## AMIGO2 (Amphoterin-induced protein 2) in Homo sapiens

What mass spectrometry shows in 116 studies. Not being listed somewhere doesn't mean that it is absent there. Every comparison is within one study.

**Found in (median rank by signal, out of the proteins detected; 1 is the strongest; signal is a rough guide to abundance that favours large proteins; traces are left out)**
- A549-hACE2 cells	#2100 of 6700 (1 study)
- A549-hACE2 cells (Homo sapiens with Severe acute respiratory syndrome coronavirus 2)	#2400 of 6700 (1 study)
- ERα-CALUX cells	#2500 of 4700 (1 study)
- A2780 cells	#2900 of 6100 (2 studies, 2300 to 3600)
- cancer cell lines	#3300 of 7300 (1 study)
- myoblasts	#2300 of 3400 (1 study)
- astrocytes	#3000 of 5600 (1 study)
- A549 cells	#3400 of 7400 (13 studies, middle half 2900 to 5100)
- ARPE-19 cells	#3600 of 8300 (1 study)
- dermal fibroblasts	#3100 of 5900 (1 study)
- U2OS cells	#3400 of 7000 (10 studies, middle half 2500 to 4000)
- HT-1080 cells	#3900 of 8500 (2 studies, 3500 to 4400)
- astrocytes (Homo sapiens with Severe acute respiratory syndrome coronavirus 2)	#3200 of 5600 (1 study)
- SK-MEL-147 cells	#3900 of 8000 (1 study)
- LM2 cells	#3800 of 7400 (1 study)
- astrocytes (Homo sapiens with Human immunodeficiency virus 1 with Severe acute respiratory syndrome coronavirus 2)	#3300 of 5600 (1 study)
- A549 cells (Homo sapiens with Simian adenovirus Y25 with Severe acute respiratory syndrome coronavirus 2)	#3600 of 6400 (1 study)
- RCC4 cells	#3600 of 6300 (1 study)
- N/TERT-1 keratinocytes	#3900 of 6900 (1 study)
- TT cells	#4300 of 8100 (1 study)
- CaOV3 cells	#3400 of 5000 (1 study)
- A549 cells (Homo sapiens with Severe acute respiratory syndrome coronavirus 2)	#3700 of 6000 (2 studies, 2900 to 4600)
- PEO1 cells	#3900 of 6300 (1 study)
- A549-ACE2 cells	#3900 of 6000 (2 studies, 3500 to 4300)
- A549-ACE2 cells (Homo sapiens with Severe acute respiratory syndrome-related coronavirus)	#3800 of 5700 (1 study)
- SNU-387 cells	#4100 of 6300 (2 studies, 2700 to 5400)
- A549-ACE2 cells (Homo sapiens with Severe acute respiratory syndrome coronavirus 2)	#4000 of 5700 (1 study)
- hepatic stellate cells	#4200 of 6400 (1 study)
- Huh7 cells	#5200 of 9800 (3 studies, 4900 to 7400)
- AsPC-1 cells	#4400 of 6700 (1 study)
- MCF7 cells	#5000 of 8600 (1 study)
- choroid plexus organoids	#4300 of 6300 (1 study)
- Calu-3 cells (Homo sapiens with Severe acute respiratory syndrome coronavirus 2)	#4900 of 7400 (1 study)
- 1321N1 cells	#6100 of 11000 (1 study)
- fibroblasts	#5100 of 7300 (1 study)
- kidney tubular epithelial cells	#5700 of 9200 (1 study)
- A549 cells (Homo sapiens with Influenza A virus)	#6000 of 8600 (1 study)

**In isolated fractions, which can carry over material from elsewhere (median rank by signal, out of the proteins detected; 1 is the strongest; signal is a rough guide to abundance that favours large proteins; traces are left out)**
- fibroblasts, culture medium	#110 of 1300 (1 study)
- HaCaT cells, cell surface	#220 of 1100 (1 study)
- N/TERT keratinocytes, cell surface	#360 of 2800 (1 study)
- N/TERT keratinocytes, culture medium	#180 of 740 (1 study)
- keratinocytes, culture medium	#300 of 1600 (1 study)
- myotubes, culture medium	#430 of 2500 (1 study)
- SUIT-2 cells, culture medium	#440 of 1900 (1 study)
- pancreatic cancer cell lines, cell surface	#620 of 3600 (1 study)
- PANC-1 cells, culture medium	#470 of 2000 (2 studies, 190 to 750)
- A549 cells, early endosomes (Homo sapiens with Influenza A virus)	#950 of 7400 (1 study)
- COLO 205 cells, culture medium	#560 of 2200 (1 study)
- BxPC-3 cells, culture medium	#750 of 2600 (1 study)
- A549 cells, late endosomes (Homo sapiens with Influenza A virus)	#1600 of 7200 (1 study)

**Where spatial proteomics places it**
- plasma membrane	U2OS cells, SGBS preadipocytes, A549 cells
- mitochondrion (UniProt gives cell membrane and nucleus)	iNeurons

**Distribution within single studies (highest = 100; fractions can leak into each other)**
- soft tissue cancer cell lines 100, urinary tract cancer cells 83, kidney cancer cell lines 62, thyroid cancer cells 54, down to haematopoietic and lymphoid cancer cell lines 10
- BT-549 cells 100, MCF7 cells 78, HCC1937 cells 42, SK-BR-3 cells 40, down to HCC1569 cells 22
- MCF7 cells 100, SUM149PT cells 71, HCC38 cells 34, MDA-MB-157 cells 33, down to T47D cells 20
- BT-549 cells 100, MDA-MB-453 cells 62, MDA-MB-231 cells 57, MDA-MB-468 cells 40, down to HCC2157 cells 21
- TALL-104 cells 100, COG-LL-355h cells 71, A3 cells 36, MOLT-4 cells 25, down to Kasumi-9 cells 15
- TT cells 100, COR-L24 cells 38, SU.86.86 cells 34, KYSE-270 cells 4
- SK-MEL-147 cells 100, NCI-H2030 cells 28, LPS141 cells 24
- NCI-H1437 cells culture medium 100, NCI-H1975 cells culture medium 25, NCI-H23 cells culture medium 2
- fractions of MDA-MB-231 cells: small extracellular vesicles 100, blebbisomes 58, large extracellular vesicles 41, motile vesicles 29

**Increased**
- riboflavin-deficient vs 1 µM riboflavin medium, 96 h, in human A375 melanoma cells: 2.4x (n=5)
- Torin vs DMSO, in cultured human cells (FamC set): 1.5x (n=4)
- Torin vs DMSO, in cultured human cells (FamB set): 1.9x (n=4)
- Torin plus CK2 inhibitor vs Torin alone, in cultured human cells (FamB set): 1.3x (n=4)
- TGFB1 (10 ng/mL, 48 h) vs untreated, in human HCCLM3 hepatocellular carcinoma cells: 3x (n=3)
- MG132 (from 2 h after infection) vs no MG132, in vaccinia virus infection at 12 h, in human HFFF-TERT fibroblasts: 1.5x (n=3)
- LYN knockout vs wild type, in secreted proteins in serum-free conditioned medium of human HS-5 bone marrow stromal cells: quantified only in LYN KO (n=3)
- 10 mM FAC vs untreated, in human Huh7 hepatoma cells: 1.6x (n=4)
- pro-fibrotic conditions (no bFGF, higher seeding density) vs control (bFGF), in decellularized extracellular matrix deposited by iPSC-derived cardiac fibroblasts: 7.3x (n=3)
- TGF-β1 (24 h) vs untreated, in culture medium of human kidney PDGFRβ+ mesenchymal cells: 1.6x (n=3)
- TGF-β1 (48 h) vs untreated, in culture medium of human kidney PDGFRβ+ mesenchymal cells: 1.7x (n=3)
- TGF-β1 (72 h) vs untreated, in culture medium of human kidney PDGFRβ+ mesenchymal cells: 2x (n=3)
- TGF-β1 (96 h) vs untreated, in culture medium of human kidney PDGFRβ+ mesenchymal cells: 2.6x (n=3)
- TGF-β for 48 h (samples labelled tgfb_1ug) vs untreated, in primary human kidney proximal tubular epithelial cells (hTECs) expanded in culture: 1.4x (n=3)
- TGF-β for 48 h (samples labelled tgfb_2ug) vs untreated, in primary human kidney proximal tubular epithelial cells (hTECs) expanded in culture: 1.4x (n=3)
- TGFb vs serum-free medium alone, in human LX2 hepatic stellate cells: 4x (n=3)
- TGF-β1 vs untreated, in conditioned medium of human LX-2 hepatic stellate cell line: 2.2x (n=4)
- palbociclib (7 days) vs DMSO, in serum-containing medium, in human MDA-MB-231 breast cancer cells: 1.5x (n=2)
- TR-57 (150 nM, 48 h) vs DMSO vehicle, in human MDA-MB-231 triple-negative breast cancer cells: 1.7x (n=11)
- TGFb1 (20 ng/ml, 5 h) vs untreated, both with SETDB1 knockdown, in conditioned medium of immortalized Duchenne muscular dystrophy human myotubes: 5.3x (n=3)
- compound T (48 h) vs DMSO, in human PC3 cells: 2.6x (n=3)
- day 8 vs day 0 of neuronal induction, 2D culture, in human ReNcell neural stem cells differentiated into neurons: 1.8x (n=2)
- SW620 vs SW480 cells, in human SW620 colorectal adenocarcinoma cells vs human SW480 colorectal adenocarcinoma cells: 1.7x (n=3)
- chloroquine vs untreated, in small extracellular vesicles from human triple-negative breast cancer cells: 1.6x (n=3)
- Nutlin-3a (24 h) vs DMSO, in parental cells, in human U2OS osteosarcoma cells: 1.8x (n=10)
- Nutlin-3a (24 h) vs DMSO, in RFX7 knock-out cells, in human U2OS osteosarcoma cells: 2.2x (n=10)
- CPSF6 knockdown vs non-silencing control, both at 39 °C, in human U-2 OS osteosarcoma cells: 1.5x (n=4)

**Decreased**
- ITM2B knockdown vs control, in migrasomes purified from human 786-O renal carcinoma cells: 1.6x (n=3)
- vemurafenib (24 h) vs untreated, in human A375 melanoma cells: 1.8x (n=3)
- gefitinib (48 h) vs untreated, both with control siRNA, in human A431 epidermoid carcinoma cells: 1.5x (n=3)
- influenza A virus infection (18 h) vs mock, in human A549 cells: 1.9x (n=3)
- PRDX6 knockdown vs control siRNA, in human A549 lung carcinoma cells: 1.8x (n=3)
- SARS-CoV-2 infection (24 h) vs uninfected, in human A549-ACE2 cells: 1.5x (n=2)
- term vs second trimester gestation, in extracellular vesicles isolated from human amniotic fluid: 2.8x (n=6)
- COVID-19 patients vs healthy controls, in high-abundance-protein-depleted serum from adult humans: 1.5x (n=7)
- STM METTL3 inhibitor vs DMSO, in secreted proteins in conditioned medium of cultured human cells: 1.4x (n=4)
- Sendai virus (8 h) vs uninfected, in human fibroblast cells: 1.5x (n=2)
- vaccinia virus infection (18 h) vs mock, in human HFFF-TERT fibroblasts, cell-surface glycoprotein enrichment: 1.5x (n=2)
- HCMV lacking UL148 vs wild-type HCMV, in cell surface of human HF-TERT fibroblasts infected with HCMV for 72 h: 1.8x (n=2)
- HCMV lacking UL148 and UL148D vs wild-type HCMV, in cell surface of human HF-TERT fibroblasts infected with HCMV for 72 h: 2.6x (n=2)
- narciclasine (24 h) vs DMSO, in human HMC3 microglial cells: 2.1x (n=3)
- replicative senescent vs proliferative, in NP-40-soluble fraction of human IMR90 lung fibroblasts: 5.5x (n=4)
- replicative senescent vs proliferative, both ATP-supplemented, in NP-40-soluble fraction of human IMR90 lung fibroblasts: 4.2x (n=4)
- replicative senescent vs proliferative, in total lysate of human IMR90 lung fibroblasts: quantified only in Proliferative (n=4)
- Inflachromene (5 days) vs untreated, in proliferative early-passage human IMR90 lung fibroblasts: 2x (n=3)
- DMAG-17 (3 days) vs untreated, in proliferative early-passage human IMR90 lung fibroblasts: 2x (n=3)
- serum starvation (0.01% FBS, 1 day) vs complete medium, in proliferative early-passage human IMR90 lung fibroblasts: 1.8x (n=3)
- replicative senescent vs proliferative cells, in human IMR90 lung fibroblasts: 2x (n=4)
- replicative senescence vs proliferative cells, in human IMR90 lung fibroblasts: 3.8x (n=4)
- replicative senescence vs proliferative, in human IMR90 lung fibroblasts: 2x (n=4)
- replicative senescence vs proliferative, both treated with 8 uM Bortezomib for 4 h, in human IMR90 lung fibroblasts: 2.6x (n=4)
- squamous cell carcinoma vs adenocarcinoma, in early-stage non-small cell lung cancer tumours: 1.3x (n=32)
- A-83-01 vs no inhibitor, both with TGFb, in human LX2 hepatic stellate cells: 2.4x (n=3)
- 25% cell-free amniotic fluid vs none, both with TGFb, in human LX2 hepatic stellate cells: 3.1x (n=3)
- palbociclib (7 days) vs DMSO, in serum-free culture medium of human MDA-MB-231 breast cancer cells: 1.8x (n=3)
- palbociclib 6 days vs 2 days, in human RPE1 cells arrested in G1 with palbociclib: 2.1x (n=3)
- palbociclib alone (enlarged) vs palbociclib plus Torin1 for 6 days, in human RPE1 cells arrested in G1 with palbociclib: 2.3x (n=3)
- enlarged cells vs contact-inhibited cells, both in palbociclib for 6 days, in human RPE1 cells arrested in G1 with palbociclib: 1.4x (n=3)
- 32 °C vs 37 °C in CPSF6 knockdown cells, in human U-2 OS osteosarcoma cells: 2.1x (n=4)
- IFN-γ (24 h) vs untreated control at 24 h, in human U-2 OS osteosarcoma cells: 4x (n=3)

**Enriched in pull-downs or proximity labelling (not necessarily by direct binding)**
- HA-calnexin pull-down vs HA tag alone, mock-infected, in anti-HA pull-downs from human A549 cells constitutively expressing HA-tagged proteins: 550x (n=4)
- HA-SARS-CoV-2 ORF3 pull-down vs control pull-down, in anti-HA pull-downs from human A549 cells expressing HA-tagged viral proteins: 12x (n=4)
- HA-SARS-CoV ORF3a pull-down vs control pull-down, in anti-HA pull-downs from human A549 cells expressing HA-tagged viral proteins: 6x (n=4)
- CD9-TurboID vs cytosolic TurboID, 30 min biotin, in streptavidin pull-downs of biotinylated proteins from CD9-knockout human A549 lung epithelial cells: quantified only in CD9 uninfected 30 min (n=3)
- CD9-TurboID vs cytosolic TurboID, 60 min biotin, in streptavidin pull-downs of biotinylated proteins from CD9-knockout human A549 lung epithelial cells: quantified only in CD9 uninfected 60 min (n=3)
- CD9-TurboID vs cytosolic TurboID, 240 min biotin, in streptavidin pull-downs of biotinylated proteins from CD9-knockout human A549 lung epithelial cells: quantified only in CD9 uninfected 240 min (n=3)
- anti-PD-L1 proximity biotinylation pull-down vs IgG1 isotype control, in streptavidin pull-downs of surface proximity-biotinylated proteins from human BLM melanoma cells: 3.3x (n=3)
- Ac4GalNAz-labelled pull-down vs vehicle (DMSO) pull-down, in streptavidin pull-downs of newly synthesized extracellular matrix proteins from human NCI-H358 lung carcinoma cell tumoroids: quantified only in tumoroid Ac4GalNAz (n=4)

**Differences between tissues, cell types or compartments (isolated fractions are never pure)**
- late vs early endosomes, infected without amphotericin B, in Homo sapiens A549 cells: 1.6x lower (n=3)
- MoVes vs small EVs, in extracellular vesicles from human MDA-MB-231 breast cancer cells: 3.3x lower (n=3)
- extracellular vesicles vs whole cell lysate, in Homo sapiens trophectoderm stem cells: quantified only in EVs (n=6)

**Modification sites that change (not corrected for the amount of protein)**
- S443 phosphorylation (Q86SJ2): HBSS starvation (1 h) vs fed DMEM, in human A549 cells: 1.9x higher (n=6)
- S443 phosphorylation (Q86SJ2): 10% serum (10 min) vs untreated, in human ML-1 cells: 2.1x higher (n=4)
- S488 phosphorylation (Q86SJ2): 10% serum (10 min) vs untreated, in human DLD-1 cells: 3.3x higher (n=4)
- S488 phosphorylation (Q86SJ2): 10% serum (10 min) vs untreated, in human ML-1 cells: 4.7x higher (n=4)
- S511 phosphorylation (Q86SJ2): CT45 siRNA vs control siRNA, untreated, in human 59M ovarian cancer cells: 1.6x lower (n=4)